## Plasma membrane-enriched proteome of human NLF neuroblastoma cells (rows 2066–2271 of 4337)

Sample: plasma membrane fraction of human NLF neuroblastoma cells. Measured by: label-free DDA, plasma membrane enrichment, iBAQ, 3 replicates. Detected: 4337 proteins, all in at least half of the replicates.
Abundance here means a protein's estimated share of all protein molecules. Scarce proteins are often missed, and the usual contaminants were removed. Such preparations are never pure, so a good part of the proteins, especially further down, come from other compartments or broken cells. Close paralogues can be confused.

2066. C2CD2 C2 domain-containing protein 2	26 ppm
2067. RAD23B UV excision repair protein RAD23 homolog B	26 ppm
2068. TMEM245 Transmembrane protein 245	26 ppm
2069. CPSF6 Cleavage and polyadenylation specificity factor subunit 6	26 ppm, detected in 2 of 3
2070. PPIL1 Peptidyl-prolyl cis-trans isomerase-like 1	26 ppm
2071. SNX8 Sorting nexin-8	26 ppm
2072. TIMMDC1 Complex I assembly factor TIMMDC1, mitochondrial	26 ppm
2073. EIF3C/EIF3CL Eukaryotic translation initiation factor 3 subunit C	26 ppm
2074. OLA1 Obg-like ATPase 1	26 ppm
2075. TMEM11 Transmembrane protein 11, mitochondrial	26 ppm
2076. BCL2L13 Bcl-2-like protein 13	26 ppm
2077. EIF2A Eukaryotic translation initiation factor 2A	26 ppm
2078. LGMN Legumain	26 ppm
2079. DIAPH1 Protein diaphanous homolog 1	26 ppm
2080. ITFG1 T-cell immunomodulatory protein	26 ppm
2081. PPIL3 Peptidyl-prolyl cis-trans isomerase-like 3	26 ppm, detected in 2 of 3
2082. SLCO4A1 Solute carrier organic anion transporter family member 4A1	26 ppm
2083. SMC4 Structural maintenance of chromosomes protein 4	26 ppm
2084. TMEM179B Transmembrane protein 179B	26 ppm
2085. EIF5B Eukaryotic translation initiation factor 5B	26 ppm
2086. KLC1 Kinesin light chain 1	26 ppm
2087. OXSR1 Serine/threonine-protein kinase OSR1	26 ppm
2088. COPS4 COP9 signalosome complex subunit 4	26 ppm
2089. LIMD2 LIM domain-containing protein 2	26 ppm
2090. CLCN5 H(+)/Cl(-) exchange transporter 5	26 ppm
2091. CUL1 Cullin-1	25 ppm
2092. MRPL50 Large ribosomal subunit protein mL50	25 ppm
2093. TMBIM6 Bax inhibitor 1	25 ppm, detected in 2 of 3
2094. ANKH Mineralization regulator ANKH	25 ppm
2095. SLC25A4 ADP/ATP translocase 1	25 ppm
2096. MGAT5 Alpha-1,6-mannosylglycoprotein 6-beta-N-acetylglucosaminyltransferase A	25 ppm
2097. TPP1 Tripeptidyl-peptidase 1	25 ppm
2098. TMEM87B Transmembrane protein 87B	25 ppm
2099. PEF1 Peflin	25 ppm
2100. PRKAB1 5'-AMP-activated protein kinase subunit beta-1	25 ppm
2101. SEL1L Protein sel-1 homolog 1	25 ppm
2102. SORT1 Sortilin	25 ppm
2103. NLGN4X Neuroligin-4, X-linked	25 ppm
2104. BROX BRO1 domain-containing protein BROX	25 ppm
2105. SYNGR3 Synaptogyrin-3	25 ppm, detected in 2 of 3
2106. DNAJC7 DnaJ homolog subfamily C member 7	25 ppm
2107. PUF60 Poly(U)-binding-splicing factor PUF60	25 ppm
2108. BCAS2 Pre-mRNA-splicing factor SPF27	25 ppm
2109. TGFBR1 TGF-beta receptor type-1	25 ppm
2110. H1-4 Histone H1.4	25 ppm
2111. KIF21A Kinesin-like protein KIF21A	25 ppm
2112. GSTO1 Glutathione S-transferase omega-1	25 ppm
2113. HAX1 HCLS1-associated protein X-1	25 ppm
2114. ENOPH1 Enolase-phosphatase E1	25 ppm
2115. NINJ1 Ninjurin-1	25 ppm
2116. TOR1B Torsin-1B	25 ppm
2117. RASA3 Ras GTPase-activating protein 3	25 ppm
2118. MRPL48 Large ribosomal subunit protein mL48	25 ppm
2119. GSTM2 Glutathione S-transferase Mu 2	25 ppm
2120. ARPC1A Actin-related protein 2/3 complex subunit 1A	25 ppm
2121. NMT1 Glycylpeptide N-tetradecanoyltransferase 1	25 ppm
2122. EIF3K Eukaryotic translation initiation factor 3 subunit K	24 ppm
2123. SEC61A2 Protein transport protein Sec61 subunit alpha isoform 2	24 ppm
2124. PSMG3 Proteasome assembly chaperone 3	24 ppm
2125. WFS1 Wolframin	24 ppm
2126. CLVS2 Clavesin-2	24 ppm
2127. PFAS Phosphoribosylformylglycinamidine synthase	24 ppm
2128. NRN1 Neuritin	24 ppm
2129. ERLEC1 Endoplasmic reticulum lectin 1	24 ppm
2130. SUPT16H FACT complex subunit SPT16	24 ppm
2131. MCM4 DNA replication licensing factor MCM4	24 ppm
2132. SLC33A1 Acetyl-coenzyme A transporter 1	24 ppm
2133. PSMD12 26S proteasome non-ATPase regulatory subunit 12	24 ppm
2134. U2AF1 Splicing factor U2AF 35 kDa subunit	24 ppm, detected in 2 of 3
2135. PDIA5 Protein disulfide-isomerase A5	24 ppm
2136. INPP5A Inositol polyphosphate-5-phosphatase A	24 ppm
2137. SLC2A13 Proton myo-inositol cotransporter	24 ppm
2138. CAMK2G Calcium/calmodulin-dependent protein kinase type II subunit gamma	24 ppm
2139. FUNDC1 FUN14 domain-containing protein 1	24 ppm
2140. TOM1 Target of Myb1 membrane trafficking protein	24 ppm
2141. DPY19L4 Probable C-mannosyltransferase DPY19L4	24 ppm
2142. NIBAN2 Protein Niban 2	24 ppm
2143. ZNF512B Zinc finger protein 512B	24 ppm, detected in 2 of 3
2144. RBBP7 Histone-binding protein RBBP7	24 ppm
2145. AIG1 Androgen-induced gene 1 protein	23 ppm
2146. CBX5 Chromobox protein homolog 5	23 ppm
2147. RRS1 Ribosome biogenesis regulatory protein homolog	23 ppm
2148. AFG3L2 Mitochondrial inner membrane m-AAA protease component AFG3L2	23 ppm
2149. USE1 Vesicle transport protein USE1	23 ppm
2150. NACA Nascent polypeptide-associated complex subunit alpha, muscle-specific form	23 ppm
2151. EBAG9 Receptor-binding cancer antigen expressed on SiSo cells	23 ppm
2152. RPL7L1 Ribosomal protein uL30-like	23 ppm
2153. ALS2CL ALS2 C-terminal-like protein	23 ppm
2154. NUDT1 Oxidized purine nucleoside triphosphate hydrolase	23 ppm
2155. SAP18 Histone deacetylase complex subunit SAP18	23 ppm
2156. MLF2 Myeloid leukemia factor 2	23 ppm
2157. PCM1 Pericentriolar material 1 protein	23 ppm
2158. B4GALT1 Beta-1,4-galactosyltransferase 1	23 ppm
2159. BUD31 Protein BUD31 homolog	23 ppm, detected in 2 of 3
2160. PTPN11 Tyrosine-protein phosphatase non-receptor type 11	23 ppm
2161. ZNF207 BUB3-interacting and GLEBS motif-containing protein ZNF207	23 ppm
2162. SYT11 Synaptotagmin-11	23 ppm
2163. TRIP12 E3 ubiquitin-protein ligase TRIP12	23 ppm
2164. MDC1 Mediator of DNA damage checkpoint protein 1	23 ppm
2165. PPM1G Protein phosphatase 1G	23 ppm
2166. MFSD12 Major facilitator superfamily domain-containing protein 12	23 ppm
2167. RHOT1 Mitochondrial Rho GTPase 1	23 ppm
2168. SFXN4 Sideroflexin-4	23 ppm
2169. ANP32E Acidic leucine-rich nuclear phosphoprotein 32 family member E	23 ppm, detected in 2 of 3
2170. PBXIP1 Pre-B-cell leukemia transcription factor-interacting protein 1	23 ppm
2171. ALG11 GDP-Man:Man(3)GlcNAc(2)-PP-Dol alpha-1,2-mannosyltransferase	23 ppm
2172. ACAT2 Acetyl-CoA acetyltransferase, cytosolic	23 ppm
2173. NUDCD3 NudC domain-containing protein 3	23 ppm
2174. NCAPD2 Condensin complex subunit 1	23 ppm
2175. PPAT Amidophosphoribosyltransferase	22 ppm
2176. GLUD1/GLUD2 Glutamate dehydrogenase 1, mitochondrial	22 ppm
2177. TMEM169 Transmembrane protein 169	22 ppm
2178. HAT1 Histone acetyltransferase type B catalytic subunit	22 ppm
2179. EIF4G1 Eukaryotic translation initiation factor 4 gamma 1	22 ppm
2180. TMA16 Translation machinery-associated protein 16	22 ppm
2181. PHF6 PHD finger protein 6	22 ppm
2182. SRP68 Signal recognition particle subunit SRP68	22 ppm
2183. VPS4A Vacuolar protein sorting-associated protein 4A	22 ppm
2184. RMC1 Regulator of MON1-CCZ1 complex	22 ppm
2185. SMIM13 Small integral membrane protein 13	22 ppm, detected in 2 of 3
2186. BCAP29 B-cell receptor-associated protein 29	22 ppm
2187. MCU Calcium uniporter protein, mitochondrial	22 ppm
2188. EXOC1 Exocyst complex component 1	22 ppm
2189. SLC30A9 Proton-coupled zinc antiporter SLC30A9, mitochondrial	22 ppm
2190. KPNA4 Importin subunit alpha-3	22 ppm
2191. C1QL1 C1q-related factor	22 ppm
2192. MAN2B1 Lysosomal alpha-mannosidase	22 ppm
2193. PLCB3 1-phosphatidylinositol 4,5-bisphosphate phosphodiesterase beta-3	22 ppm
2194. MFSD14A Hippocampus abundant transcript 1 protein	22 ppm
2195. IFI30 Gamma-interferon-inducible lysosomal thiol reductase	22 ppm
2196. MCM7 DNA replication licensing factor MCM7	22 ppm
2197. EIF3H Eukaryotic translation initiation factor 3 subunit H	22 ppm
2198. CD2BP2 CD2 antigen cytoplasmic tail-binding protein 2	22 ppm
2199. CIAO2B Cytosolic iron-sulfur assembly component 2B	22 ppm
2200. COPS6 COP9 signalosome complex subunit 6	22 ppm
2201. SRSF11 Serine/arginine-rich splicing factor 11	22 ppm, detected in 2 of 3
2202. CMC2 COX assembly mitochondrial protein 2 homolog	22 ppm, detected in 2 of 3
2203. SNRPB2 U2 small nuclear ribonucleoprotein B''	22 ppm
2204. SUMO1 Small ubiquitin-related modifier 1	22 ppm
2205. EMB Embigin	21 ppm
2206. PCNA Proliferating cell nuclear antigen	21 ppm
2207. PSME2 Proteasome activator complex subunit 2	21 ppm
2208. POLR2H DNA-directed RNA polymerases I, II, and III subunit RPABC3	21 ppm, detected in 2 of 3
2209. SEH1L Nucleoporin SEH1	21 ppm
2210. EFR3A Protein EFR3 homolog A	21 ppm
2211. CNPY4 Protein canopy homolog 4	21 ppm
2212. HYPK Huntingtin-interacting protein K	21 ppm, detected in 2 of 3
2213. MGAT1 Alpha-1,3-mannosyl-glycoprotein 2-beta-N-acetylglucosaminyltransferase	21 ppm
2214. TMEM147 BOS complex subunit TMEM147	21 ppm, detected in 2 of 3
2215. COPS2 COP9 signalosome complex subunit 2	21 ppm
2216. CNST Consortin	21 ppm
2217. BTN2A1 Butyrophilin subfamily 2 member A1	21 ppm
2218. MRPL54 Large ribosomal subunit protein mL54	21 ppm
2219. TJP1 Tight junction protein 1	21 ppm
2220. THOC6 THO complex subunit 6	21 ppm
2221. LMF1 Lipase maturation factor 1	21 ppm
2222. EIF2B4 Translation initiation factor eIF2B subunit delta	21 ppm
2223. EPB41L1 Band 4.1-like protein 1	21 ppm
2224. COG1 Conserved oligomeric Golgi complex subunit 1	21 ppm
2225. PLEC Plectin	21 ppm
2226. TMEM35B Transmembrane protein 35B	21 ppm, detected in 2 of 3
2227. EXOSC9 Exosome complex component RRP45	21 ppm
2228. SLC12A6 Solute carrier family 12 member 6	21 ppm
2229. SRP72 Signal recognition particle subunit SRP72	21 ppm
2230. SH3GLB1 Endophilin-B1	21 ppm
2231. MREG Melanoregulin	21 ppm
2232. FAM3A Protein FAM3A	21 ppm
2233. MPST 3-mercaptopyruvate sulfurtransferase	21 ppm
2234. ZDHHC13 Palmitoyltransferase ZDHHC13	21 ppm
2235. DHRS7B Dehydrogenase/reductase SDR family member 7B	21 ppm
2236. MAN2A1 Alpha-mannosidase 2	21 ppm
2237. PSPH Phosphoserine phosphatase	21 ppm
2238. SCFD2 Sec1 family domain-containing protein 2	21 ppm
2239. UQCC4 Ubiquinol-cytochrome c reductase complex assembly factor 4	21 ppm
2240. SEC24C Protein transport protein Sec24C	20 ppm
2241. PPP1R12A Protein phosphatase 1 regulatory subunit 12A	20 ppm
2242. SLC25A12 Electrogenic aspartate/glutamate antiporter SLC25A12, mitochondrial	20 ppm
2243. UMPS Uridine 5'-monophosphate synthase	20 ppm
2244. USP46 Ubiquitin carboxyl-terminal hydrolase 46	20 ppm
2245. DCTN5 Dynactin subunit 5	20 ppm
2246. ABCD1 ATP-binding cassette sub-family D member 1	20 ppm
2247. EMC9 ER membrane protein complex subunit 9	20 ppm
2248. UBE2V1 Ubiquitin-conjugating enzyme E2 variant 1	20 ppm, detected in 2 of 3
2249. SNRPN/SNRPB Small nuclear ribonucleoprotein-associated protein N	20 ppm
2250. VPS16 Vacuolar protein sorting-associated protein 16 homolog	20 ppm
2251. AGO2 Protein argonaute-2	20 ppm
2252. GIT1 ARF GTPase-activating protein GIT1	20 ppm
2253. KPNA6 Importin subunit alpha-7	20 ppm
2254. DNAJB12 DnaJ homolog subfamily B member 12	20 ppm
2255. PNPLA6 Patatin-like phospholipase domain-containing protein 6	20 ppm
2256. RFTN1 Raftlin	20 ppm
2257. GAMT Guanidinoacetate N-methyltransferase	20 ppm
2258. TNFAIP8 Tumor necrosis factor alpha-induced protein 8	20 ppm
2259. ELMO1 Engulfment and cell motility protein 1	20 ppm
2260. LPGAT1 Acyl-CoA:lysophosphatidylglycerol acyltransferase 1	20 ppm
2261. AP2S1 AP-2 complex subunit sigma	20 ppm
2262. RFC3 Replication factor C subunit 3	20 ppm
2263. MGAT4B Alpha-1,3-mannosyl-glycoprotein 4-beta-N-acetylglucosaminyltransferase B	20 ppm
2264. CRB2 Protein crumbs homolog 2	20 ppm
2265. MCM3 DNA replication licensing factor MCM3	20 ppm
2266. TBCD Tubulin-specific chaperone D	20 ppm
2267. PPIE Peptidyl-prolyl cis-trans isomerase E	20 ppm
2268. GGT1/GGT3P Glutathione hydrolase 1 proenzyme	20 ppm
2269. RETREG3 Reticulophagy regulator 3	20 ppm
2270. TMEM230 Transmembrane protein 230	20 ppm, detected in 2 of 3
2271. MARCHF5 E3 ubiquitin-protein ligase MARCHF5	20 ppm